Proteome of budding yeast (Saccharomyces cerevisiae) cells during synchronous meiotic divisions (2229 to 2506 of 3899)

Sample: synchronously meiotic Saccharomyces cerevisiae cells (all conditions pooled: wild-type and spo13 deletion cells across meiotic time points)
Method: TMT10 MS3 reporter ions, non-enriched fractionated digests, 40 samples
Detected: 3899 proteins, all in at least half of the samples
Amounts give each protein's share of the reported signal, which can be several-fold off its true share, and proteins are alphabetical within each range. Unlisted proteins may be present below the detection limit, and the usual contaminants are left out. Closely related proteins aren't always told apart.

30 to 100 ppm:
ACF2
ADD66
ADI1
AIM6
AKL1
ALF1
ANT1
AOS1
APC1
APL6
APM3
ASK10
ATG1
ATG13
ATG39
ATG40
BRE2
BUR2
CAF40
CCW14
CHO2
CIN8
COQ3
COX14
COX23
COX5B
CTR3
CUS1
CWC2
CWH43
CYC3
DAP1
DBF20
DCR2
DRS2
EGO2
ELF1
EMP46
ENT1
EXG1
FMN1
FMT1
FOL1
FUB1
FZO1
GAA1
GCN3
GEM1
GLG1
GTT2
GYL1
HAL5
HER1
HIS2
HOM3
HOS3
HSP31
IMO32
INP1
ISM1
JAC1
KNS1
KRR1
LIP2
LNP1
LPX1
LSB5
LSM1
LSM5
MCA1
MCM2
MDL1
MDM35
MGA2
MKS1
MPC1
MRE11
MRI1
MRPL16
MRPL23
MRPL31
MRPL36
MRX3
MSM1
MUM3
MVP1
NAT2
NMD2
NMD3
NOP13
NOT3
NSG2
NUP120
NUP53
OAC1
OAF1
OCH1
OPI3
PAL1
PAN6
PPM1
PPX1
PRP4
PRP43
PTC1
RAI1
RAV1
RDS3
RED1
RET3
REX2
RGD3
RGP1
RIO2
RIX1
RKM1
RKM4
RPA34
RPP1
RSC3
RSF1
RTS3
RTT106
SDO1
SER3
SIN4
SLF1
SLS1
SLT2
SNF5
SPC19
SPC29
SWI6
TAF10
TAF4
TAF8
TAF9
TFC7
TIP20
TRL1
TRM3
TRM82
UBX3
UGO1
UPF3
UTP15
UTP7
VPS70
WHI2
YAH1
YAP1801
YBR063C
YBR096W
YBR126W-A
YBR241C
YCR090C
YDR115W
YDR248C
YDR262W
YER152C
YGL082W
YGL159W
YGR021W
YIR035C
YJL132W
YKL091C
YKL100C
YLR419W
YNL019C
YNL320W
YPI1
YRB30
YSP3
YVC1
ZNG1

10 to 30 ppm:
APS3
ARG2
ARH1
ASG1
ATG4
AZF1
BUD31
CDC14
CDC23
CDC34
COQ9
CSE1
CST6
DBP10
DIA4
DUN1
EGH1
EKI1
ELG1
ELP3
ENA1
ENV11
ESF1
FAR3
FOL2
GCD14
GCN2
GIN4
GNP1
GOS1
GUP1
HDA3
HNT2
HPC2
HSH155
HSL1
ICP55
IDS2
IES1
IOC3
IPI3
ISW2
JEM1
KAE1
KEX1
KTR4
LPL1
MPP10
MSH2
MSI1
MSK1
MTF1
MTR10
NMA1
NOP9
PAN3
PDC5
PDE2
PET127
PEX7
PFD1
PFF1
PMT6
PTC4
PXA1
RIM2
RMR1
RNA14
RRP14
RSM26
SAP1
SDC1
SDH6
SEA4
SEC39
SHG1
SKG1
SNU23
SOG2
SOK1
SPB1
SPO73
SPT15
SRB2
SRP102
SRY1
STE20
SUA7
SWM1
TAO3
TCD1
TFC3
TFC4
TUB4
URE2
VPS64
YCR016W
YDR239C
YDR444W
YNL035C
YOR111W
YOR304C-A
YPL067C